Title: Effect of adding GSK2194069 to 40 uM Fasnall on intracellular metabolites of human BT-474 breast cancer cells

Human BT-474 breast cancer cells were treated for 24 hours with 40 uM Fasnall, either alone or together with 1 uM GSK2194069. Fasnall was originally described as a fatty acid synthase inhibitor, but this study shows it inhibits respiratory Complex I. GSK2194069 is a selective inhibitor of fatty acid synthase. Intracellular metabolites were measured by targeted HILIC LC-MS/MS in positive mode.

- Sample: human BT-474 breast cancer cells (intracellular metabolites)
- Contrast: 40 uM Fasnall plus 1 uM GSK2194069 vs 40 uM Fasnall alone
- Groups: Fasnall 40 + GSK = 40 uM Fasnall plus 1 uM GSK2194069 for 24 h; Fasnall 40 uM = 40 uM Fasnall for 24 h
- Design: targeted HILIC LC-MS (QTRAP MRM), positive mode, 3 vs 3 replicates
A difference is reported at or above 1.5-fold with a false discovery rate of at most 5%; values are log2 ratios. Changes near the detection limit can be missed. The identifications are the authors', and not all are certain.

Of 92 compounds compared, none was higher and 1 lower in “Fasnall 40 + GSK” than in “Fasnall 40 uM”.

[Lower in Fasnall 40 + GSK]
Metabolite,Log2 ratio,Replicates agreeing
CAR 4:0,-1.0,3/3

Adding the fatty acid synthase inhibitor to high-dose Fasnall yields few detectable changes; butyrylcarnitine (C4) is further reduced.